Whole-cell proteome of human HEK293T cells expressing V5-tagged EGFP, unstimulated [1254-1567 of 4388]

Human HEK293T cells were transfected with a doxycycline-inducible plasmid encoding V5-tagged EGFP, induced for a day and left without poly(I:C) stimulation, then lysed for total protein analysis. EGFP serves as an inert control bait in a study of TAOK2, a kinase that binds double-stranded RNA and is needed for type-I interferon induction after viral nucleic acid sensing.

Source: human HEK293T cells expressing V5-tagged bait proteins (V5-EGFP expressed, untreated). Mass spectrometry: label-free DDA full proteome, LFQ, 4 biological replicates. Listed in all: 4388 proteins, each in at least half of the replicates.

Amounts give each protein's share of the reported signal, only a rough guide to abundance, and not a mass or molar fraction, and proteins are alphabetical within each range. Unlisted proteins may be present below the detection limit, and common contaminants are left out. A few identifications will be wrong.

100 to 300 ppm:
Aladin (AAAS); Alanine--tRNA ligase, mitochondrial (AARS2); Acireductone dioxygenase (ADI1); Mitochondrial inner membrane m-AAA protease component AFG3L2 (AFG3L2); Annexin A11 (ANXA11); AP-2 complex subunit alpha-1 (AP2A1); ADP-ribosylation factor 4 (ARF4); PRA1 family protein 3 (ARL6IP5); Plasma membrane calcium-transporting ATPase 1 (ATP2B1); ATP synthase F(0) complex subunit e, mitochondrial (ATP5ME).
3'(2'),5'-bisphosphate nucleotidase 1 (BPNT1); Catalase (CAT); Cyclin-dependent kinase 13 (CDK13); Centrosomal protein of 170 kDa (CEP170); CDGSH iron-sulfur domain-containing protein 2 (CISD2); CLIP-associating protein 2 (CLASP2); Cytosolic non-specific dipeptidase (CNDP2); Coatomer subunit gamma-2 (COPG2); Coronin-1C (CORO1C); Cleavage stimulation factor subunit 3 (CSTF3).
Cytochrome c1, heme protein, mitochondrial (CYC1); Dolichyl-diphosphooligosaccharide--protein glycosyltransferase subunit DAD1 (DAD1); Acyl-CoA-binding protein (DBI); Drebrin-like protein (DBNL); L-xylulose reductase (DCXR); Probable ATP-dependent RNA helicase DDX20 (DDX20); Probable ATP-dependent RNA helicase DDX41 (DDX41); ATP-dependent DNA/RNA helicase DHX36 (DHX36); Diablo IAP-binding mitochondrial protein (DIABLO); Dedicator of cytokinesis protein 7 (DOCK7).
Dihydropyrimidinase-related protein 2 (DPYSL2); 3-beta-hydroxysteroid-Delta(8),Delta(7)-isomerase (EBP); EH domain-containing protein 1 (EHD1); Eukaryotic translation initiation factor 1A, X-chromosomal (EIF1AX/EIF1AY); Eukaryotic translation initiation factor 4E (EIF4E); Exosome complex component RRP4 (EXOSC2); Protein FAM98A (FAM98A); Growth factor receptor-bound protein 2 (GRB2); Hydroxymethylglutaryl-CoA synthase, cytoplasmic (HMGCS1); Heterogeneous nuclear ribonucleoprotein H2 (HNRNPH2).
Kinesin-like protein KIF11 (KIF11); Lysine-rich nucleolar protein 1 (KNOP1); DNA ligase 3 (LIG3); Protein lin-7 homolog C (LIN7C); U6 snRNA-associated Sm-like protein LSm3 (LSM3); Methyl-CpG-binding protein 2 (MECP2); Methylthioribose-1-phosphate isomerase (MRI1); Small ribosomal subunit protein uS2m (MRPS2); Small ribosomal subunit protein mS23 (MRPS23); Metastasis-associated protein MTA1 (MTA1).
Metaxin-2 (MTX2); Condensin complex subunit 2 (NCAPH); NADH dehydrogenase [ubiquinone] 1 alpha subcomplex subunit 13 (NDUFA13); Acyl carrier protein, mitochondrial (NDUFAB1); Nuclear pore glycoprotein p62 (NUP62); 2-oxoglutarate dehydrogenase complex component E1 (OGDH); UDP-N-acetylglucosamine--peptide N-acetylglucosaminyltransferase 110 kDa subunit (OGT); Platelet-activating factor acetylhydrolase IB subunit alpha1 (PAFAH1B3); Protein polybromo-1 (PBRM1); Pogo transposable element with ZNF domain (POGZ).
DNA-directed RNA polymerases I, II, and III subunit RPABC1 (POLR2E); Ribonucleases P/MRP protein subunit POP1 (POP1); Peptidyl-prolyl cis-trans isomerase D (PPID); Protein phosphatase 1F (PPM1F); U4/U6 small nuclear ribonucleoprotein Prp4 (PRPF4); Protein PRRC2A (PRRC2A); Proteasome activator complex subunit 1 (PSME1); Tyrosine-protein phosphatase non-receptor type 1 (PTPN1); Pumilio homolog 1 (PUM1); Ras-related protein Rab-21 (RAB21).
mRNA export factor RAE1 (RAE1); Ran-binding protein 3 (RANBP3); RNA-binding protein 12B (RBM12B); Retinol dehydrogenase 11 (RDH11); Radixin (RDX); Replication factor C subunit 4 (RFC4); Transforming protein RhoA (RHOA); E3 ubiquitin-protein ligase BRE1B (RNF40); U3 small nucleolar RNA-interacting protein 2 (RRP9); Reticulon-4 (RTN4).
Scaffold attachment factor B2 (SAFB2); Deoxynucleoside triphosphate triphosphohydrolase SAMHD1 (SAMHD1); Protein SDA1 homolog (SDAD1); Nucleoporin SEH1 (SEH1L); Paired amphipathic helix protein Sin3a (SIN3A); Superkiller complex protein 8 (SKIC8); STE20-like serine/threonine-protein kinase (SLK); SAFB-like transcription modulator (SLTM); SWI/SNF-related matrix-associated actin-dependent regulator of chromatin subfamily E member 1 (SMARCE1); Signal peptidase complex subunit 2 (SPCS2).
Serine/arginine-rich splicing factor 11 (SRSF11); Succinate--CoA ligase [ADP-forming] subunit beta, mitochondrial (SUCLA2); TATA-binding protein-associated factor 2N (TAF15); Tubulin-specific chaperone E (TBCE); FAST kinase domain-containing protein 4 (TBRG4); Tight junction protein 1 (TJP1); Calcium load-activated calcium channel (TMCO1); Transmembrane protein 14C (TMEM14C); Multifunctional methyltransferase subunit TRM112-like protein (TRMT112); Elongation factor Ts, mitochondrial (TSFM).
Thioredoxin domain-containing protein 17 (TXNDC17); Thioredoxin-like protein 1 (TXNL1); E3 ubiquitin-protein ligase UBR4 (UBR4); Ubiquitin carboxyl-terminal hydrolase isozyme L5 (UCHL5); E3 UFM1-protein ligase 1 (UFL1); Cytochrome b-c1 complex subunit 7 (UQCRB); Something about silencing protein 10 (UTP3); Vacuolar protein sorting-associated protein 29 (VPS29); Vacuolar protein sorting-associated protein VTA1 homolog (VTA1); WD repeat-containing protein 1 (WDR1).
pre-mRNA 3' end processing protein WDR33 (WDR33); tRNA (34-2'-O)-methyltransferase regulator WDR6 (WDR6); BUB3-interacting and GLEBS motif-containing protein ZNF207 (ZNF207).

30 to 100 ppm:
Protein AATF (AATF); Acetyl-CoA carboxylase 1 (ACACA); Low molecular weight phosphotyrosine protein phosphatase (ACP1); Neuroblast differentiation-associated protein AHNAK (AHNAK); Anaphase-promoting complex subunit 7 (ANAPC7); AP-1 complex subunit mu-1 (AP1M1); AT-rich interactive domain-containing protein 1A (ARID1A); ATP synthase F(0) complex subunit k, mitochondrial (ATP5MK); V-type proton ATPase subunit B, brain isoform (ATP6V1B2); V-type proton ATPase subunit E 1 (ATP6V1E1); Aurora kinase B (AURKB).
BRCA2 and CDKN1A-interacting protein (BCCIP); Bleomycin hydrolase (BLMH); Biliverdin reductase A (BLVRA); Nucleosome-remodeling factor subunit BPTF (BPTF); Transcription factor BTF3 homolog 4 (BTF3L4); Calpain small subunit 1 (CAPNS1); Cell division control protein 42 homolog (CDC42); Cyclin-dependent kinase 2 (CDK2); Centromere protein V (CENPV); Chromatin assembly factor 1 subunit B (CHAF1B); Chromodomain-helicase-DNA-binding protein 1 (CHD1).
Charged multivesicular body protein 2b (CHMP2B); Cytoskeleton-associated protein 2 (CKAP2); ATP-dependent Clp protease proteolytic subunit, mitochondrial (CLPP); N-acylneuraminate cytidylyltransferase (CMAS); Procollagen galactosyltransferase 1 (COLGALT1); COP9 signalosome complex subunit 6 (COPS6); Cytochrome c oxidase subunit 6C (COX6C); Cytochrome c oxidase subunit 7A2, mitochondrial (COX7A2); Probable serine carboxypeptidase CPVL (CPVL); Crooked neck-like protein 1 (CRNKL1); Cartilage-associated protein (CRTAP).
Quinone oxidoreductase (CRYZ); Casein kinase II subunit alpha' (CSNK2A2); Cleavage stimulation factor subunit 1 (CSTF1); Beta-catenin-like protein 1 (CTNNBL1); Cullin-2 (CUL2); Cytochrome b5 (CYB5A); ATP-dependent RNA helicase DDX51 (DDX51); Probable ATP-dependent RNA helicase DDX52 (DDX52); DNA fragmentation factor subunit alpha (DFFA); 7-dehydrocholesterol reductase (DHCR7); Probable ATP-dependent RNA helicase DHX37 (DHX37).
Death-inducer obliterator 1 (DIDO1); Dimethyladenosine transferase (DIMT1); 5-hydroxymethyl-dUMP N-hydrolase (DNPH1); Desmoglein-2 (DSG2); Cytoplasmic dynein 1 intermediate chain 2 (DYNC1I2); Enhancer of mRNA-decapping protein 3 (EDC3); Eukaryotic translation initiation factor 3 subunit J (EIF3J); Eukaryotic translation initiation factor 3 subunit K (EIF3K); Elongin-B (ELOB); Extended synaptotagmin-2 (ESYT2); Exosome complex component RRP41 (EXOSC4).
Exosome complex component MTR3 (EXOSC6); Fanconi anemia group D2 protein (FANCD2); Fatty acyl-CoA reductase 1 (FAR1); NADPH:adrenodoxin oxidoreductase, mitochondrial (FDXR); Fermitin family homolog 2 (FERMT2); Fascin (FSCN1); RNA-binding protein FXR1 (FXR1); GTPase-activating protein and VPS9 domain-containing protein 1 (GAPVD1); GRIP and coiled-coil domain-containing protein 2 (GCC2); Rab GDP dissociation inhibitor alpha (GDI1); Guanine nucleotide-binding protein G(s) subunit alpha isoforms short (GNAS).
Glutathione reductase, mitochondrial (GSR); General transcription factor IIF subunit 1 (GTF2F1); General transcription factor 3C polypeptide 3 (GTF3C3); General transcription factor 3C polypeptide 4 (GTF3C4); GTP-binding protein 1 (GTPBP1); Histone H1.3 (H1-3); HBS1-like protein (HBS1L); Histone deacetylase 2 (HDAC2); Beta-hexosaminidase subunit alpha (HEXA); Beta-hexosaminidase subunit beta (HEXB); Adenosine 5'-monophosphoramidase HINT2 (HINT2).
Porphobilinogen deaminase (HMBS); U3 small nucleolar ribonucleoprotein protein IMP3 (IMP3); Importin-11 (IPO11); Junction plakoglobin (JUP); Kinesin-like protein KIF2A (KIF2A); KIF-binding protein (KIFBP); Kinesin light chain 1 (KLC1); La-related protein 4 (LARP4); La-related protein 7 (LARP7); Leucine-rich repeat-containing protein 40 (LRRC40); Leucine-rich repeat flightless-interacting protein 1 (LRRFIP1).
U6 snRNA-associated Sm-like protein LSm8 (LSM8); Putative RNA-binding protein Luc7-like 1 (LUC7L); Mesencephalic astrocyte-derived neurotrophic factor (MANF); Microtubule-associated protein 1B (MAP1B); Methionine adenosyltransferase 2 subunit beta (MAT2B); Myc-associated zinc finger protein (MAZ); Mini-chromosome maintenance complex-binding protein (MCMBP); Malignant T-cell-amplified sequence 1 (MCTS1); Microfibrillar-associated protein 1 (MFAP1); Transport and Golgi organization protein 1 homolog (MIA3); Malectin (MLEC).
ER membrane protein complex subunit 5 (MMGT1); Large ribosomal subunit protein uL1m (MRPL1); Large ribosomal subunit protein uL11m (MRPL11); Large ribosomal subunit protein uL3m (MRPL3); Large ribosomal subunit protein mL37 (MRPL37); Small ribosomal subunit protein mS31 (MRPS31); Myotrophin (MTPN); Unconventional myosin-Ic (MYO1C); Unconventional myosin-VI (MYO6); Alpha-soluble NSF attachment protein (NAPA); Nck-associated protein 1 (NCKAP1).
Nuclear receptor coactivator 5 (NCOA5); NADH dehydrogenase [ubiquinone] 1 alpha subcomplex subunit 6 (NDUFA6); NADH dehydrogenase [ubiquinone] iron-sulfur protein 8, mitochondrial (NDUFS8); Na(+)/H(+) exchange regulatory cofactor NHE-RF1 (NHERF1); U3 small nucleolar RNA-associated protein NOL7 (NOL7); H/ACA ribonucleoprotein complex subunit 3 (NOP10); Nucleolar protein 16 (NOP16); Nardilysin (NRDC); Ribosome biogenesis protein NSA2 homolog (NSA2); 5'-nucleotidase domain-containing protein 2 (NT5DC2); Nucleobindin-2 (NUCB2).
Nuclear ubiquitous casein and cyclin-dependent kinase substrate 1 (NUCKS1); Nuclear pore complex protein Nup88 (NUP88); Oxysterol-binding protein 1 (OSBP); Platelet-activating factor acetylhydrolase IB subunit alpha2 (PAFAH1B2); p21-activated protein kinase-interacting protein 1 (PAK1IP1); Serine/threonine-protein kinase PAK 2 (PAK2); Prenylcysteine oxidase 1 (PCYOX1); PDZ and LIM domain protein 1 (PDLIM1); Protein pelota homolog (PELO); Prefoldin subunit 5 (PFDN5); Prefoldin subunit 6 (PFDN6).
PH-interacting protein (PHIP); 14 kDa phosphohistidine phosphatase (PHPT1); Peptidyl-prolyl cis-trans isomerase NIMA-interacting 1 (PIN1); Serine/threonine-protein kinase N2 (PKN2); Perilipin-3 (PLIN3); DNA-directed RNA polymerase I subunit RPA2 (POLR1B); Peptidyl-prolyl cis-trans isomerase-like 1 (PPIL1); Protein phosphatase methylesterase 1 (PPME1); Nuclear inhibitor of protein phosphatase 1 (PPP1R8); Serine/threonine-protein phosphatase 2A catalytic subunit beta isoform (PPP2CB/PPP2CA); Serine/threonine-protein phosphatase 2A 55 kDa regulatory subunit B alpha isoform (PPP2R2A).
Prolyl endopeptidase (PREP); U4/U6 small nuclear ribonucleoprotein Prp31 (PRPF31); 26S proteasome non-ATPase regulatory subunit 10 (PSMD10); Parathymosin (PTMS); Tyrosine-protein phosphatase non-receptor type 11 (PTPN11); Glycogen phosphorylase, brain form (PYGB); Ras-related protein Rab-14 (RAB14); Rab3 GTPase-activating protein non-catalytic subunit (RAB3GAP2); Ras-related C3 botulinum toxin substrate 1 (RAC1/RAC2); RNA-binding protein 10 (RBM10); Pre-mRNA-splicing factor RBM22 (RBM22).
RNA 3'-terminal phosphate cyclase-like protein (RCL1); Receptor expression-enhancing protein 5 (REEP5); Regulation of nuclear pre-mRNA domain-containing protein 1A (RPRD1A); Ribonucleoside-diphosphate reductase subunit M2 (RRM2); RRP15-like protein (RRP15); Reticulon-3 (RTN3); Small COPII coat GTPase SAR1A (SAR1A); Spliceosome associated factor 3, U4/U6 recycling protein (SART3); Protein scribble homolog (SCRIB); Signal peptidase complex catalytic subunit SEC11A (SEC11A); Septin-9 (SEPTIN9).
SWI/SNF-related matrix-associated actin-dependent regulator of chromatin subfamily A member 1 (SMARCA1); Structural maintenance of chromosomes flexible hinge domain-containing protein 1 (SMCHD1); Small nuclear ribonucleoprotein G (SNRPG/SNRPGP15); Spermatid perinuclear RNA-binding protein (STRBP); Dolichyl-diphosphooligosaccharide--protein glycosyltransferase subunit STT3B (STT3B); SURP and G-patch domain-containing protein 2 (SUGP2); Surfeit locus protein 4 (SURF4); Threonine--tRNA ligase, mitochondrial (TARS2); Tubulin-folding cofactor B (TBCB); Telomeric repeat-binding factor 2-interacting protein 1 (TERF2IP); Tuftelin-interacting protein 11 (TFIP11).
THO complex subunit 1 (THOC1); THO complex subunit 3 (THOC3); THO complex subunit 5 (THOC5); Transmembrane emp24 domain-containing protein 9 (TMED9); Mitochondrial import receptor subunit TOM20 homolog (TOMM20); Mitochondrial import receptor subunit TOM34 (TOMM34); Tropomyosin alpha-4 chain (TPM4); Pachytene checkpoint protein 2 homolog (TRIP13); Tubulin gamma-1 chain (TUBG1/TUBG2); Twinfilin-2 (TWF2); Thioredoxin domain-containing protein 12 (TXNDC12).
Ubiquitin-like modifier-activating enzyme 6 (UBA6); Ubiquitin-conjugating enzyme E2 S (UBE2S); Cytochrome b-c1 complex subunit 8 (UQCRQ); Probable U3 small nucleolar RNA-associated protein 11 (UTP11); WD repeat and HMG-box DNA-binding protein 1 (WDHD1); WD repeat-containing protein 46 (WDR46); WD repeat-containing protein 5 (WDR5); WD repeat-containing protein 82 (WDR82); Pre-mRNA-splicing factor SYF1 (XAB2); YTH domain-containing protein 1 (YTHDC1); Zinc finger protein 280C (ZNF280C).
Zinc finger Ran-binding domain-containing protein 2 (ZRANB2); Centromere/kinetochore protein zw10 homolog (ZW10); Zyxin (ZYX).